== Eosinophil peroxidase (EPX) in Homo sapiens ==

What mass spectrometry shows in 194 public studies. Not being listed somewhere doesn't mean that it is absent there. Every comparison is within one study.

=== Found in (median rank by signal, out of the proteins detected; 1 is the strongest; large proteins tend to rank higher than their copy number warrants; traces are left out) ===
vertebra bone marrow	#7 of 5400 (1 study)
pelvis bone marrow	#13 of 5500 (1 study)
pelvis	#17 of 5400 (1 study)
skull bone marrow	#20 of 4300 (1 study)
vertebra	#32 of 5700 (1 study)
vertebral bone marrow	#12 of 760 (1 study)
proximal colon	#32 of 1600 (1 study)
distal colon	#37 of 1600 (1 study)
leukocytes	#32 of 880 (1 study)
vertebral bone	#22 of 360 (1 study)
rectal cancer	#77 of 4000 (1 study)
skull	#100 of 4200 (2 studies, 42 to 160)
alveolar type 2 epithelial cells	#81 of 2600 (1 study)
terminal ileum	#66 of 1500 (1 study)
ascending colon	#95 of 2300 (1 study)
ileum	#130 of 3500 (1 study)
blood	#140 of 3400 (1 study)
blood neutrophils	#160 of 3600 (6 studies, 43 to 960)
colon	#150 of 2700 (11 studies, middle half 110 to 380)
colorectal adenoma	#210 of 5200 (2 studies, 150 to 280)
skin dermal-epidermal junction	#94 of 920 (1 study)
gastric tumor stroma	#120 of 1500 (1 study)
esophageal epithelium	#160 of 2500 (1 study)
bronchoalveolar lavage fluid	#140 of 1800 (3 studies, 65 to 410)
intervertebral disc	#130 of 1400 (1 study)
white blood cells	#160 of 2100 (2 studies, 22 to 310)
appendix	#160 of 2000 (1 study)
peripheral blood AML blasts	#280 of 5500 (1 study)
jejunal mucosa	#320 of 6400 (1 study)
kidney stone	#84 of 400 (1 study)
gastric tumor tissue immune cells	#180 of 1600 (1 study)
epithelium overlying fibroblastic foci	#240 of 2500 (1 study)
duodenum	#180 of 1300 (2 studies, 100 to 260)
sputum	#220 of 1600 (2 studies, 180 to 250)
hematopoietic stem cells	#360 of 3500 (1 study)
salivary gland stones	#83 of 190 (2 studies, 26 to 140)
feces (microbial community with Homo sapiens)	#110 of 180 (3 studies, 66 to 140)
oral squamous cell carcinoma	#580 of 4600 (1 study)
esophagus	#540 of 3400 (5 studies, 260 to 1900)
colon mucosa	#600 of 3700 (4 studies, 240 to 1200)
colon submucosa/wall	#540 of 3000 (1 study)
gastric tumor tissue	#380 of 1500 (1 study)
pleura	#740 of 5500 (1 study)
mural thrombus	#420 of 1700 (1 study)
transplanted colon organoids	#840 of 6700 (1 study)
stool microbiome (microbial community with Homo sapiens)	#280 of 720 (1 study)
colorectal tumor	#670 of 4000 (5 studies, 290 to 1400)
red blood cells	#250 of 550 (3 studies, 140 to 610)
urinary bladder	#590 of 3100 (2 studies, 540 to 640)
kidney cortex	#330 of 960 (1 study)
colon goblet cells	#890 of 6800 (1 study)
head and neck squamous cell carcinoma tumor	#1100 of 9200 (1 study)
stool	#220 of 370 (1 study)
fibroblastic foci	#510 of 2000 (2 studies, 450 to 560)
gut microbiome (microbial community with Homo sapiens)	#320 of 790 (1 study)
peripheral blood leukemia cells	#880 of 5600 (2 studies, 670 to 1100)
sonicate fluid	#630 of 2700 (1 study)
NB4 cells	#970 of 6000 (1 study)
occipital artery	#830 of 4200 (1 study)
jejunal enterocytes	#1000 of 6200 (1 study)
nasal mucosa	#830 of 4000 (1 study)
drain fluid	#450 of 1100 (1 study)
CD34+ bone marrow cells	#870 of 4100 (1 study)
intervertebral disc (Homo sapiens with Mycobacterium tuberculosis)	#500 of 1400 (1 study)
mature scar	#550 of 1400 (1 study)
thrombus	#620 of 1800 (2 studies, 130 to 1100)
pancreatic stroma	#670 of 2000 (1 study)
surgical drain fluid	#620 of 1700 (1 study)
cerebral thrombus	#370 of 530 (1 study)
melanoma	#1300 of 6100 (2 studies, 610 to 1900)
lung adenocarcinoma	#1100 of 4800 (2 studies, 490 to 1800)
acute myeloid leukemia cells	#1200 of 4300 (1 study)
HL-60 cells	#1100 of 3700 (4 studies, 120 to 2200)
liver metastasis	#1500 of 7000 (1 study)
pancreatic tumor	#1300 of 5100 (4 studies, 1100 to 5000)
lung tumor	#1400 of 5700 (4 studies, 1100 to 1800)
nasal secretions	#690 of 1400 (1 study)
municipal wastewater influent (microbial community with Homo sapiens)	#1800 of 9000 (1 study)
metastatic tumor	#880 of 2100 (1 study)
honeycomb cyst airway	#1200 of 3500 (1 study)
oral squamous cell carcinoma tissue	#830 of 1700 (1 study)
neutrophils	#1500 of 5000 (1 study)
intestine	#960 of 2200 (1 study)
outer annulus fibrosus	#820 of 1500 (1 study)
spleen	#1200 of 3200 (1 study)
infrarenal aorta	#1100 of 2300 (1 study)
thoracic aorta	#1800 of 6800 (1 study)
exocrine pancreas parenchyma	#1700 of 5900 (1 study)
umbilical cord blood	#1100 of 2200 (1 study)
AML blasts	#1800 of 5800 (2 studies, 1200 to 2300)
MUTZ-3 cells	#1600 of 4200 (1 study)
Burkitt lymphoma tumor	#1700 of 4900 (1 study)
liver	#1800 of 4900 (8 studies, middle half 1200 to 2900)
breast tumor	#1800 of 5000 (2 studies, 1400 to 2200)
lung	#1500 of 3400 (7 studies, 540 to 3100)
right atrium	#2000 of 5300 (1 study)
microglia	#2400 of 7200 (1 study)
mobilized peripheral blood CD34+ cells	#2700 of 8300 (1 study)
pancreatic neuroendocrine neoplasm	#2400 of 7000 (1 study)
urine	#1400 of 2300 (1 study)
bone marrow plasma cells	#2100 of 4900 (2 studies, 1400 to 2800)
T cells	#1900 of 4000 (1 study)
skeletal muscle	#1800 of 3500 (2 studies, 420 to 3200)
colon organoids	#2600 of 7500 (1 study)
glomeruli	#1900 of 3800 (2 studies, 620 to 3200)
carotid atherosclerotic plaque	#2100 of 4400 (1 study)
uterine fluid	#1600 of 2400 (1 study)
meninges	#1800 of 3100 (1 study)
endometrium	#2100 of 4000 (1 study)
temporal artery	#2200 of 4200 (1 study)
subcutaneous adipose tissue	#2400 of 4800 (2 studies, 2000 to 2700)
skin	#1900 of 3100 (4 studies, 640 to 2300)
iPSC-derived macrophages	#3500 of 9100 (1 study)
breast	#3100 of 6600 (2 studies, 2900 to 3200)
leukemic stem/progenitor cells	#3500 of 7800 (1 study)
metastatic pancreatic ductal adenocarcinoma tumor	#3400 of 7000 (1 study)
tonsil	#2900 of 5000 (1 study)
craniopharyngioma	#3000 of 5300 (1 study)
high-grade glioma	#2900 of 4600 (1 study)
Kasumi-1 cells	#2700 of 4200 (1 study)
ovarian tumor	#3700 of 6400 (1 study)
peripheral blood mononuclear cells	#3800 of 6100 (2 studies, 3600 to 3900)
TEX cells	#4200 of 6800 (1 study)
heart left ventricle	#3800 of 5500 (1 study)
prostate cancer organoids	#4600 of 7100 (1 study)
colorectal cancer organoids	#4400 of 6400 (1 study)
U937 cells	#4900 of 7300 (1 study)
MDA-MB-231 cells	#6000 of 9400 (1 study)

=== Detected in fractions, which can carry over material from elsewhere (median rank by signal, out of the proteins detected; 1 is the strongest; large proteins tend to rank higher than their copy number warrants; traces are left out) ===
lung, insoluble fraction	#96 of 1400 (1 study)
red blood cells, membrane vesicles	#64 of 410 (1 study)
red blood cells, membranes	#100 of 440 (1 study)
bone marrow, extracellular vesicles	#160 of 950 (1 study)
appendix, lysosome-enriched fraction	#410 of 2100 (1 study)
hemodialysis filter membrane eluate, eluate	#290 of 1000 (1 study)
stomach, ultrafiltrate below 10 kDa	#380 of 1700 (1 study)
HL-60 cells, nucleus	#400 of 1900 (1 study)
lung, extracellular vesicles	#430 of 1800 (1 study)

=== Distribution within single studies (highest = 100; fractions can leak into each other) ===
NB4 cells 100, MOLM-13 cells 6, HL-60 cells 2, EOL-1 cells 1, down to Kasumi-1 cells 1
pelvis 100, vertebra 70, skull 43
stromal vascular fraction 100, white adipose tissue 20, adipocytes 13

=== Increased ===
term vs second trimester gestation [extracellular vesicles isolated from human amniotic fluid]: 10-fold (n=6)
ulcerative colitis affected area vs control [ascending colon biopsies from pediatric patients]: 1.8-fold (n=30)
active eosinophilic esophagitis vs controls without active disease [esophageal biopsies from people]: 560-fold (n=15)
eosinophilic esophagitis vs healthy control [esophageal epithelial biopsies from adults]: 2.6-fold (n=10)
14 days on 2D polystyrene vs day 0 [CD34-positive hematopoietic stem cells from mobilized peripheral blood of healthy donors, expanded in vitro]: 6.8-fold (n=4)
14 days on 3D PDMS scaffolds vs day 0 [CD34-positive hematopoietic stem cells from mobilized peripheral blood of healthy donors, expanded in vitro]: 6.3-fold (n=4)
venetoclax-azacitidine resistant subline vs parental [human HL-60 acute myeloid leukemia cells]: 20-fold (n=4)
sodium butyrate (0.5 mM, 5 days) vs undifferentiated [human HL-60 clone 15 cells]: 2.5-fold (n=4)
sodium butyrate plus IL-5 (5 days) vs undifferentiated [human HL-60 clone 15 cells]: 2.3-fold (n=4)
ulcer edge vs paired non-involved tissue [ileal biopsies from patients with Crohn's disease]: 1.6-fold (n=8)
severe alcohol-related hepatitis vs alcohol-related cirrhosis [RIPA-soluble protein fraction of human liver tissue]: 4.1-fold (n=12)
2 days after wounding vs 1 day after wounding [full-thickness skin biopsies from leg wounds of healthy older adults]: 9.6-fold (n=14)
7 days after wounding vs 1 day after wounding [full-thickness skin biopsies from leg wounds of healthy older adults]: 5.2-fold (n=14)
reconditioning with whole blood vs decellularized [tissue-engineered human veins]: 4.4-fold (n=15)

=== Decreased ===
adrenocortical tumour vs normal adrenal tissue [adrenal gland tissue from children]: 2-fold (n=32)
triple-negative breast tumor vs matched adjacent non-tumor tissue [surgically resected breast tissue from patients with triple-negative breast cancer]: 5.9-fold (n=9)
liver metastasis vs normal adjacent colon mucosa [liver tissue of patients with metastatic colorectal cancer vs colon tissue of patients with metastatic colorectal cancer]: 8.2-fold (n=4)
lung tumor vs normal tumor-adjacent tissue [lung tissue of non-small cell lung cancer patients]: 1.8-fold (n=25)
classical Hodgkin lymphoma cells vs small lymphocytic lymphoma cells [laser-microdissected cells from FFPE lymph node tissue of a patient with composite lymphoma]: 2.7-fold (n=4, technical repeats)
100 nM crenolanib vs DMSO control [extracellular vesicles secreted by human MOLM-14 acute myeloid leukemia cells]: 3.5-fold (n=3)
10 nM crenolanib plus 50 nM HPI-1 vs DMSO control [extracellular vesicles secreted by human MOLM-14 acute myeloid leukemia cells]: 3.1-fold (n=3)
blood frozen at -80 °C for 21 days vs fresh, ghosts [hemoglobin-depleted erythrocyte ghosts from human donor blood]: 9.8-fold (n=3)
blood frozen at -80 °C for 21 days vs fresh, extruded vesicles [erythrocyte membrane vesicles extruded from ghosts of human donor erythrocytes]: 10-fold (n=3)
postoperative leakage vs no leakage, day 3 after surgery [postoperative abdominal drain fluid from patients after pancreatic surgery]: 5.3-fold (n=14)
prostratin vs untreated [human U937 promonocytic cells]: 2.3-fold (n=3)
osteoblastic vs osteolytic prostate cancer bone metastasis [decalcified lumbar vertebral cancellous bone from human cadavers]: 2.3-fold (n=14)

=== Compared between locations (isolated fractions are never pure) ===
primary adipocytes vs stromal vascular fraction [Homo sapiens]: 7.5-fold lower (n=7)
tumor cell regions vs cancer-associated fibroblast regions [Homo sapiens]: 4.7-fold lower (n=3)
blood vessels vs alveoli [laser-microdissected formalin-fixed paraffin-embedded lung sections from people with idiopathic pulmonary fibrosis]: 6.5-fold higher (n=3)
stroma vs tumor epithelium [Homo sapiens]: 13-fold higher (n=15)
skull vs pelvis [Homo sapiens]: 2.4-fold lower (n=15)
whole adipose tissue vs stromal vascular fraction [Homo sapiens]: 4.8-fold lower (n=7)